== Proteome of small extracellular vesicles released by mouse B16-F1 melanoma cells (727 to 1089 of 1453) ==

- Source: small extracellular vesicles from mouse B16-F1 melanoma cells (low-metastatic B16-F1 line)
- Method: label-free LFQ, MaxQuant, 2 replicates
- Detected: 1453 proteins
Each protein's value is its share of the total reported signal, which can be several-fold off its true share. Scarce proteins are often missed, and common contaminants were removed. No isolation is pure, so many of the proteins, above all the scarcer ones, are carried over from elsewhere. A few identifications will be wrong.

- Ginm1 – Glycoprotein integral membrane protein 1: 93 ppm
- Spart – Spartin: 93 ppm
- Capzb – F-actin-capping protein subunit beta: 93 ppm
- Tinagl1 – Tubulointerstitial nephritis antigen-like: 93 ppm
- Rab8b – Ras-related protein Rab-8B: 93 ppm
- Sh3kbp1 – SH3 domain-containing kinase-binding protein 1: 93 ppm
- Cdip1 – Cell death-inducing p53-target protein 1: 93 ppm
- Rack1 – Small ribosomal subunit protein RACK1: 92 ppm
- Cav1 – Caveolin-1: 92 ppm
- Mink1 – Misshapen-like kinase 1: 92 ppm
- Vps36 – Vacuolar protein-sorting-associated protein 36: 92 ppm
- Dstn – Destrin: 91 ppm
- Tuba1a/Tuba3a – Tubulin alpha-1A chain: 90 ppm
- Tmbim1 – Protein lifeguard 3: 89 ppm
- Rpl24 – Large ribosomal subunit protein eL24: 89 ppm
- Tmem132a – Transmembrane protein 132A: 89 ppm
- Ninj1 – Ninjurin-1: 89 ppm
- Rps7 – Small ribosomal subunit protein eS7: 88 ppm
- Cyb5a – Cytochrome b5: 88 ppm
- Rpl5 – Large ribosomal subunit protein uL18: 88 ppm
- Cyfip1 – Cytoplasmic FMR1-interacting protein 1: 87 ppm
- Arl8a – ADP-ribosylation factor-like protein 8A: 87 ppm
- Tmem127 – Transmembrane protein 127: 86 ppm
- Slc6a8 – Sodium- and chloride-dependent creatine transporter 1: 86 ppm
- Atp6ap2 – Renin receptor: 86 ppm
- Creg1 – Protein CREG1: 85 ppm
- Atp6v1c1 – V-type proton ATPase subunit C 1: 85 ppm
- Lamtor5 – Ragulator complex protein LAMTOR5: 84 ppm
- Abcc1 – Multidrug resistance-associated protein 1: 84 ppm
- Dcbld2 – Discoidin, CUB and LCCL domain-containing protein 2: 84 ppm
- Rpl32 – Large ribosomal subunit protein eL32: 84 ppm
- Lmbrd2 – G-protein coupled receptor-associated protein LMBRD2: 84 ppm
- Vcl – Vinculin: 83 ppm
- Lamtor2 – Ragulator complex protein LAMTOR2: 83 ppm
- Itga9 – Integrin alpha-9: 83 ppm
- Ggt1 – Glutathione hydrolase 1 proenzyme: 82 ppm
- Hspe1 – 10 kDa heat shock protein, mitochondrial: 82 ppm
- Sema3b – Semaphorin-3B: 82 ppm
- Hnrnpk – Heterogeneous nuclear ribonucleoprotein K: 82 ppm
- Eprs1 – Bifunctional glutamate/proline--tRNA ligase: 81 ppm
- Adsl – Adenylosuccinate lyase: 81 ppm
- Nup210 – Nuclear pore membrane glycoprotein 210: 81 ppm
- Tmem185b/Tmem185a – Transmembrane protein 185B: 80 ppm
- Cadm4 – Cell adhesion molecule 4: 80 ppm
- Slc39a10 – Zinc transporter ZIP10: 79 ppm
- Masp1 – Mannan-binding lectin serine protease 1: 79 ppm
- Lhfpl2 – LHFPL tetraspan subfamily member 2 protein: 78 ppm
- Igsf11 – Immunoglobulin superfamily member 11: 77 ppm
- Tm9sf3 – Transmembrane 9 superfamily member 3: 76 ppm
- Nectin2 – Nectin-2: 76 ppm
- Plp1 – Myelin proteolipid protein: 76 ppm
- Upf1 – Regulator of nonsense transcripts 1: 76 ppm
- Alcam – CD166 antigen: 75 ppm
- Vangl2 – Vang-like protein 2: 74 ppm
- Ephx1 – Epoxide hydrolase 1: 73 ppm
- Mitd1 – MIT domain-containing protein 1: 73 ppm
- Stxbp3 – Syntaxin-binding protein 3: 73 ppm
- Panx1 – Pannexin-1: 73 ppm
- Chp1 – Calcineurin B homologous protein 1: 72 ppm
- Uevld – Ubiquitin-conjugating enzyme E2 variant 3: 72 ppm
- Psmd11 – 26S proteasome non-ATPase regulatory subunit 11: 72 ppm
- Chmp1a – Charged multivesicular body protein 1a: 72 ppm
- Esd – S-formylglutathione hydrolase: 72 ppm
- Ncoa4 – Nuclear receptor coactivator 4: 72 ppm
- Rps14 – Small ribosomal subunit protein uS11: 72 ppm
- Ncam1 – Neural cell adhesion molecule 1: 72 ppm
- Gjc3 – Gap junction gamma-3 protein: 71 ppm
- Tmem104 – Transmembrane protein 104: 71 ppm
- Dync1li1 – Cytoplasmic dynein 1 light intermediate chain 1: 71 ppm
- Pfkl – ATP-dependent 6-phosphofructokinase, liver type: 71 ppm
- Map2k1 – Dual specificity mitogen-activated protein kinase kinase 1: 71 ppm
- Pdf – Peptide deformylase, mitochondrial: 71 ppm
- Rnf11 – RING finger protein 11: 71 ppm
- Psen2 – Presenilin-2: 71 ppm
- Ap2a1 – AP-2 complex subunit alpha-1: 71 ppm
- Steap2 – Metalloreductase STEAP2: 70 ppm
- Nectin3 – Nectin-3: 70 ppm
- Cyb5b – Cytochrome b5 type B: 70 ppm
- Tmem168 – Transmembrane protein 168: 70 ppm
- Slc11a2 – Natural resistance-associated macrophage protein 2: 69 ppm
- Il17ra – Interleukin-17 receptor A: 69 ppm
- Cdca3 – Cell division cycle-associated protein 3: 69 ppm
- Rbm3 – RNA-binding protein 3: 69 ppm
- Usp5 – Ubiquitin carboxyl-terminal hydrolase 5: 69 ppm
- Brs3 – Bombesin receptor subtype-3: 69 ppm
- Ezr – Ezrin: 69 ppm
- Tmem63b – Mechanosensitive cation channel TMEM63B: 68 ppm
- F10 – Coagulation factor X: 68 ppm
- Bace1 – Beta-secretase 1: 68 ppm
- Atrnl1 – Attractin-like protein 1: 68 ppm
- Fzd7/Fzd2 – Frizzled-7: 67 ppm
- Colec10 – Collectin-10: 67 ppm
- Ganab – Neutral alpha-glucosidase AB: 67 ppm
- Piezo1 – Piezo-type mechanosensitive ion channel component 1: 65 ppm
- Aars1 – Alanine--tRNA ligase, cytoplasmic: 65 ppm
- Arf5 – ADP-ribosylation factor 5: 65 ppm
- Atp6v1f – V-type proton ATPase subunit F: 64 ppm
- Slc9a8 – Sodium/hydrogen exchanger 8: 64 ppm
- Eva1a – Protein eva-1 homolog A: 64 ppm
- H1-0 – Histone H1.0: 64 ppm
- Hpd – 4-hydroxyphenylpyruvate dioxygenase: 63 ppm
- Plod1 – Procollagen-lysine,2-oxoglutarate 5-dioxygenase 1: 63 ppm
- F13a1 – Coagulation factor XIII A chain: 62 ppm
- Lin7c – Protein lin-7 homolog C: 62 ppm
- Nbr1 – Next to BRCA1 gene 1 protein: 62 ppm
- Actr1b – Beta-centractin: 62 ppm
- Ykt6 – Synaptobrevin homolog YKT6: 62 ppm
- Psma5 – Proteasome subunit alpha type-5: 62 ppm
- Tulp4 – Tubby-related protein 4: 62 ppm
- Psma2 – Proteasome subunit alpha type-2: 62 ppm
- Tnxb – Tenascin XB: 62 ppm
- Rnf19a – E3 ubiquitin-protein ligase RNF19A: 61 ppm
- Hint1 – Adenosine 5'-monophosphoramidase HINT1: 61 ppm
- Snx5 – Sorting nexin-5: 61 ppm
- Kiaa0319l – Dyslexia-associated protein KIAA0319-like protein: 61 ppm
- Arpc2 – Actin-related protein 2/3 complex subunit 2: 61 ppm
- Vasp – Vasodilator-stimulated phosphoprotein: 60 ppm
- Rps11 – Small ribosomal subunit protein uS17: 60 ppm
- Ltbr – Tumor necrosis factor receptor superfamily member 3: 60 ppm
- Rtcb – RNA-splicing ligase RtcB homolog: 60 ppm
- Gpi – Glucose-6-phosphate isomerase: 60 ppm
- Csnk1a1 – Casein kinase I isoform alpha: 60 ppm
- Dnajb1 – DnaJ homolog subfamily B member 1: 59 ppm
- Chmp3 – Charged multivesicular body protein 3: 59 ppm
- Cotl1 – Coactosin-like protein: 59 ppm
- Abca5 – Cholesterol transporter ABCA5: 59 ppm
- Slc20a1 – Sodium-dependent phosphate transporter 1: 59 ppm
- Trip11 – Thyroid hormone receptor interactor 11: 59 ppm
- Dnajb6 – DnaJ homolog subfamily B member 6: 59 ppm
- Ctdsp1 – Carboxy-terminal domain RNA polymerase II polypeptide A small phosphatase 1: 59 ppm
- Cbr1 – Carbonyl reductase [NADPH] 1: 59 ppm
- Syngr1 – Synaptogyrin-1: 58 ppm, found in 1 of 2
- Spns1 – Protein spinster homolog 1: 58 ppm
- Ggh – Gamma-glutamyl hydrolase: 58 ppm
- Eml2 – Echinoderm microtubule-associated protein-like 2: 58 ppm
- Pin1 – Peptidyl-prolyl cis-trans isomerase NIMA-interacting 1: 57 ppm
- Eif1/Eif1b – Eukaryotic translation initiation factor 1: 57 ppm
- Oat – Ornithine aminotransferase, mitochondrial: 57 ppm
- Dnm1l – Dynamin-1-like protein: 57 ppm
- Myo5a – Unconventional myosin-Va: 57 ppm
- Capn5 – Calpain-5: 57 ppm
- Tmem248 – Transmembrane protein 248: 57 ppm
- Dhx9 – ATP-dependent RNA helicase A: 56 ppm, found in 1 of 2
- Idh1 – Isocitrate dehydrogenase [NADP] cytoplasmic: 56 ppm
- G6pdx – Glucose-6-phosphate 1-dehydrogenase X: 56 ppm
- Actr2 – Actin-related protein 2: 56 ppm
- Arpc1b – Actin-related protein 2/3 complex subunit 1B: 56 ppm
- Tspan7 – Tetraspanin-7: 56 ppm, found in 1 of 2
- Adcy3 – Adenylate cyclase type 3: 55 ppm
- Dlgap4 – Disks large-associated protein 4: 55 ppm
- Chic2 – Cysteine-rich hydrophobic domain-containing protein 2: 55 ppm
- Lyn – Tyrosine-protein kinase Lyn: 55 ppm
- Gga1 – ADP-ribosylation factor-binding protein GGA1: 55 ppm
- Slc37a2 – Glucose-6-phosphate exchanger SLC37A2: 55 ppm
- Gpr108 – Protein GPR108: 55 ppm
- Gipc1 – PDZ domain-containing protein GIPC1: 55 ppm
- Irgm1: 54 ppm
- Tubb4a – Tubulin beta-4A chain: 54 ppm
- Mdh1 – Malate dehydrogenase, cytoplasmic: 54 ppm
- Slc39a6 – Zinc transporter ZIP6: 54 ppm
- Pdia4 – Protein disulfide-isomerase A4: 54 ppm
- Cltb – Clathrin light chain B: 53 ppm
- Xpnpep1 – Xaa-Pro aminopeptidase 1: 53 ppm
- Ctdsp2 – Carboxy-terminal domain RNA polymerase II polypeptide A small phosphatase 2: 53 ppm
- Pttg1ip – Pituitary tumor-transforming gene 1 protein-interacting protein: 53 ppm
- Pld1 – Phospholipase: 53 ppm
- Prdx2 – Peroxiredoxin-2: 53 ppm
- Hspb1 – Heat shock protein beta-1: 53 ppm, found in 1 of 2
- Fh – Fumarate hydratase, mitochondrial: 53 ppm
- Atp13a2 – Polyamine-transporting ATPase 13A2: 53 ppm
- Ube2d2/Ube2d3/Ube2d2b/… – Ubiquitin-conjugating enzyme E2 D2: 53 ppm
- Ptpmt1 – Phosphatidylglycerophosphatase and protein-tyrosine phosphatase 1: 52 ppm
- Cand1 – Cullin-associated NEDD8-dissociated protein 1: 52 ppm
- Snx8 – Sorting nexin-8: 52 ppm
- Gng5 – Guanine nucleotide-binding protein G(I)/G(S)/G(O) subunit gamma-5: 52 ppm
- Dars1 – Aspartate--tRNA ligase, cytoplasmic: 52 ppm
- Tjp1 – Tight junction protein 1: 52 ppm
- Nras – GTPase NRas: 51 ppm
- Tecpr1 – Tectonin beta-propeller repeat-containing protein 1: 51 ppm
- Hyou1 – Hypoxia up-regulated protein 1: 51 ppm
- B4galt1 – Beta-1,4-galactosyltransferase 1: 51 ppm
- Nradd – Death domain-containing membrane protein NRADD: 51 ppm
- Cc2d1b – Coiled-coil and C2 domain-containing protein 1B: 51 ppm
- Rnf128 – E3 ubiquitin-protein ligase RNF128: 51 ppm
- Dnajb4 – DnaJ homolog subfamily B member 4: 51 ppm
- Eif4h – Eukaryotic translation initiation factor 4H: 50 ppm
- Zdhhc9 – Palmitoyltransferase ZDHHC9: 50 ppm
- Slc39a14 – Metal cation symporter ZIP14: 50 ppm
- Cldnd1 – Claudin domain-containing protein 1: 50 ppm
- Aldh2 – Aldehyde dehydrogenase, mitochondrial: 49 ppm
- Gars1 – Glycine--tRNA ligase: 49 ppm
- Pvr – Poliovirus receptor: 49 ppm
- Fermt2 – Fermitin family homolog 2: 48 ppm
- Psmd3 – 26S proteasome non-ATPase regulatory subunit 3: 48 ppm
- Ahnak2: 48 ppm
- Arpc4 – Actin-related protein 2/3 complex subunit 4: 47 ppm
- Nckap1 – Nck-associated protein 1: 47 ppm
- St3gal4 – CMP-N-acetylneuraminate-beta-galactosamide-alpha-2,3-sialyltransferase 4: 47 ppm
- Itga1 – Integrin alpha-1: 47 ppm
- Rtn4 – Reticulon-4: 47 ppm
- Got1 – Aspartate aminotransferase, cytoplasmic: 47 ppm
- Ndrg3 – Protein NDRG3: 47 ppm
- Marcksl1 – MARCKS-related protein: 47 ppm
- Iars1 – Isoleucine--tRNA ligase, cytoplasmic: 47 ppm
- Wars1 – Tryptophan--tRNA ligase, cytoplasmic: 46 ppm
- Tnfrsf19 – Tumor necrosis factor receptor superfamily member 19: 46 ppm
- Chmp1b1/Chmp1b2 – Charged multivesicular body protein 1B1: 46 ppm
- Cul5 – Cullin-5: 46 ppm
- Stam – Signal transducing adapter molecule 1: 46 ppm
- Nisch – Nischarin: 46 ppm
- Smurf2 – E3 ubiquitin-protein ligase SMURF2: 46 ppm
- Eef1d – Elongation factor 1-delta: 46 ppm
- Zdhhc15 – Palmitoyltransferase ZDHHC15: 46 ppm
- F11r – Junctional adhesion molecule A: 46 ppm
- Aldh1a1 – Aldehyde dehydrogenase 1A1: 46 ppm
- Traf4 – TNF receptor-associated factor 4: 46 ppm
- Efr3a – Protein EFR3 homolog A: 45 ppm
- Pygb – Glycogen phosphorylase, brain form: 45 ppm
- Rp2 – Protein XRP2: 44 ppm
- Gypc – Glycophorin-C: 44 ppm, found in 1 of 2
- Psma7/Psma8 – Proteasome subunit alpha type-7: 44 ppm
- Ctsa – Lysosomal protective protein: 44 ppm
- Nans – N-acetylneuraminate-9-phosphate synthase: 44 ppm
- Tubb3 – Tubulin beta-3 chain: 44 ppm
- Ruvbl1 – RuvB-like 1: 44 ppm
- Dpp3 – Dipeptidyl peptidase 3: 44 ppm
- Skp1 – S-phase kinase-associated protein 1: 44 ppm
- Angptl3 – Angiopoietin-related protein 3: 44 ppm
- Aph1a – Gamma-secretase subunit APH-1A: 43 ppm
- Znrf3 – E3 ubiquitin-protein ligase ZNRF3: 43 ppm
- Rab12 – Ras-related protein Rab-12: 42 ppm
- Gnb4 – Guanine nucleotide-binding protein subunit beta-4: 42 ppm
- Tmed2 – Transmembrane emp24 domain-containing protein 2: 42 ppm
- Slc19a2 – Thiamine transporter 1: 42 ppm
- Epha7 – Ephrin type-A receptor 7: 42 ppm
- Rab13 – Ras-related protein Rab-13: 42 ppm
- Mtap – S-methyl-5'-thioadenosine phosphorylase: 42 ppm
- Tmem268 – Transmembrane protein 268: 42 ppm
- Abhd17b – Alpha/beta hydrolase domain-containing protein 17B: 42 ppm
- Asns – Asparagine synthetase [glutamine-hydrolyzing]: 41 ppm
- Uqcrc2 – Cytochrome b-c1 complex subunit 2, mitochondrial: 41 ppm
- Ap2m1 – AP-2 complex subunit mu: 41 ppm
- Ephb4 – Ephrin type-B receptor 4: 41 ppm
- Chmp2b – Charged multivesicular body protein 2b: 41 ppm
- Cc2d1a – Coiled-coil and C2 domain-containing protein 1A: 41 ppm
- Uap1l1 – UDP-N-acetylhexosamine pyrophosphorylase-like protein 1: 41 ppm
- Spred1 – Sprouty-related, EVH1 domain-containing protein 1: 41 ppm
- Ybx3 – Y-box-binding protein 3: 41 ppm
- Zfyve16 – Zinc finger FYVE domain-containing protein 16: 41 ppm
- Adam17 – Disintegrin and metalloproteinase domain-containing protein 17: 40 ppm
- Ccdc69 – Coiled-coil domain-containing protein 69: 40 ppm
- Coro1c – Coronin-1C: 40 ppm
- Cdh19 – Cadherin 19, type 2: 40 ppm
- Rras – Ras-related protein R-Ras: 40 ppm
- Parp12 – Protein mono-ADP-ribosyltransferase PARP12: 40 ppm
- Tpm3 – Tropomyosin alpha-3 chain: 40 ppm
- Otub1 – Ubiquitin thioesterase OTUB1: 39 ppm
- Sri – Sorcin: 39 ppm
- Rab33b – Ras-related protein Rab-33B: 39 ppm
- Nin – Ninein: 39 ppm
- Snf8 – Vacuolar-sorting protein SNF8: 39 ppm
- Xpr1 – Solute carrier family 53 member 1: 39 ppm
- Sars1 – Serine--tRNA ligase, cytoplasmic: 39 ppm
- Psmd12 – 26S proteasome non-ATPase regulatory subunit 12: 39 ppm
- Nid1 – Nidogen-1: 39 ppm
- Cyrib – CYFIP-related Rac1 interactor B: 39 ppm
- Trim32 – E3 ubiquitin-protein ligase TRIM32: 39 ppm
- Glipr2 – Golgi-associated plant pathogenesis-related protein 1: 39 ppm
- Lrp8 – Low-density lipoprotein receptor-related protein 8: 38 ppm
- Lrp5 – Low-density lipoprotein receptor-related protein 5: 38 ppm
- Rnf13 – E3 ubiquitin-protein ligase RNF13: 38 ppm
- Plekhh3 – Pleckstrin homology domain-containing family H member 3: 38 ppm
- Tg – Thyroglobulin: 38 ppm
- Pcolce – Procollagen C-endopeptidase enhancer 1: 38 ppm, found in 1 of 2
- Rasa3 – Ras GTPase-activating protein 3: 37 ppm
- P4ha1 – Prolyl 4-hydroxylase subunit alpha-1: 37 ppm
- Prep – Prolyl endopeptidase: 37 ppm
- Rpl23 – Large ribosomal subunit protein uL14: 37 ppm
- Susd6 – Sushi domain-containing protein 6: 37 ppm, found in 1 of 2
- Lama4 – Laminin subunit alpha-4: 37 ppm
- Ranbp1 – Ran-specific GTPase-activating protein: 37 ppm
- Tmc6 – Transmembrane channel-like protein 6: 37 ppm
- Mtpn – Myotrophin: 37 ppm
- Syncrip – Heterogeneous nuclear ribonucleoprotein Q: 37 ppm
- Snx17 – Sorting nexin-17: 36 ppm
- Rsu1 – Ras suppressor protein 1: 36 ppm
- Snx33 – Sorting nexin-33: 36 ppm
- Dync1i2 – Cytoplasmic dynein 1 intermediate chain 2: 36 ppm
- Hnrnpu – Heterogeneous nuclear ribonucleoprotein U: 36 ppm
- Abcg2 – Broad substrate specificity ATP-binding cassette transporter ABCG2: 36 ppm
- Cnp – 2',3'-cyclic-nucleotide 3'-phosphodiesterase: 36 ppm
- Oxct1 – Succinyl-CoA:3-ketoacid coenzyme A transferase 1, mitochondrial: 36 ppm
- Lgals3 – Galectin-3: 36 ppm
- Kif5b – Kinesin-1 heavy chain: 35 ppm
- Col15a1 – Collagen alpha-1(XV) chain: 35 ppm
- Usp9x – Ubiquitin carboxyl-terminal hydrolase 9X: 35 ppm
- Pcdh7 – Protocadherin 7: 35 ppm
- P2rx7 – P2X purinoceptor 7: 35 ppm
- Neto2 – Neuropilin and tolloid-like protein 2: 35 ppm
- Rpl36 – Large ribosomal subunit protein eL36: 35 ppm
- Pfas – Phosphoribosylformylglycinamidine synthase: 35 ppm
- Impdh2 – Inosine-5'-monophosphate dehydrogenase 2: 34 ppm
- Gusb – Beta-glucuronidase: 34 ppm
- Scrib – Protein scribble homolog: 34 ppm
- Ptges3 – Prostaglandin E synthase 3: 34 ppm
- Mfsd1 – Lysosomal dipeptide transporter MFSD1: 34 ppm
- Fam20c – Extracellular serine/threonine protein kinase FAM20C: 34 ppm
- Ace – Angiotensin-converting enzyme: 34 ppm
- Slc29a3 – Equilibrative nucleoside transporter 3: 34 ppm
- Daglb – Diacylglycerol lipase-beta: 34 ppm
- Rbp1 – Retinol-binding protein 1: 34 ppm
- Dlg1 – Disks large homolog 1: 34 ppm
- Chsy3 – Chondroitin sulfate synthase 3: 34 ppm
- Strap – Serine-threonine kinase receptor-associated protein: 33 ppm
- Tmem222 – Transmembrane protein 222: 33 ppm, found in 1 of 2
- Rhobtb3 – Rho-related BTB domain-containing protein 3: 33 ppm
- Aurkb – Aurora kinase B: 33 ppm
- Psma1 – Proteasome subunit alpha type-1: 33 ppm
- Calu – Calumenin: 33 ppm
- H2az2/H2az1 – Histone H2A.V: 33 ppm, found in 1 of 2
- Tnik – Traf2 and NCK-interacting protein kinase: 33 ppm
- Plin3 – Perilipin-3: 33 ppm
- Pafah1b1 – Platelet-activating factor acetylhydrolase IB subunit beta: 33 ppm
- Frk – Tyrosine-protein kinase FRK: 33 ppm
- Eef1b – Elongation factor 1-beta: 33 ppm
- Lgr4 – Leucine-rich repeat-containing G-protein coupled receptor 4: 33 ppm
- Slc25a4 – ADP/ATP translocase 1: 32 ppm
- Nme1 – Nucleoside diphosphate kinase A: 32 ppm
- Tmc8 – Transmembrane channel-like protein 8: 32 ppm
- Gja3 – Gap junction alpha-3 protein: 32 ppm
- Twf1 – Twinfilin-1: 32 ppm
- Sec23b – Protein transport protein Sec23B: 32 ppm
- Tmem63a – Mechanosensitive cation channel TMEM63A: 32 ppm
- Slc35f6 – Solute carrier family 35 member F6: 32 ppm, found in 1 of 2
- Phb2 – Prohibitin-2: 32 ppm
- Psmd7 – 26S proteasome non-ATPase regulatory subunit 7: 32 ppm
- Psma6 – Proteasome subunit alpha type-6: 32 ppm
- Hsph1 – Heat shock protein 105 kDa: 32 ppm
- Plxnb1 – Plexin-B1: 32 ppm
- Rps20 – Small ribosomal subunit protein uS10: 32 ppm
- Lamb1 – Laminin subunit beta-1: 32 ppm
- Arpc3 – Actin-related protein 2/3 complex subunit 3: 32 ppm
- Lipa – Lysosomal acid lipase/cholesteryl ester hydrolase: 32 ppm
- Palm – Paralemmin-1: 32 ppm
- Sparc – SPARC: 31 ppm
- Atp5mc3/Atp5mc1 – ATP synthase F(0) complex subunit C3, mitochondrial: 31 ppm
- Nutf2 – Nuclear transport factor 2: 31 ppm
- Tie1 – Tyrosine-protein kinase receptor Tie-1: 31 ppm
- Phb1 – Prohibitin 1: 31 ppm
- Adgra3 – Adhesion G protein-coupled receptor A3: 31 ppm
- Csnk2a2 – Casein kinase II subunit alpha': 30 ppm
- Fmnl2 – Formin-like protein 2: 30 ppm
- Dusp3 – Dual specificity protein phosphatase 3: 30 ppm
- Anxa4 – Annexin A4: 30 ppm
- Glrx3 – Glutaredoxin-3: 30 ppm
- Pacc1 – Proton-activated chloride channel: 30 ppm
- Cd82 – CD82 antigen: 30 ppm
- Crk – Adapter molecule crk: 30 ppm
- Tom1l2 – TOM1-like protein 2: 29 ppm
- Slc4a4 – Electrogenic sodium bicarbonate cotransporter 1: 29 ppm
- Gsk3b – Glycogen synthase kinase-3 beta: 29 ppm
- Lpcat2 – Lysophosphatidylcholine acyltransferase 2: 29 ppm
- Cdk1 – Cyclin-dependent kinase 1: 29 ppm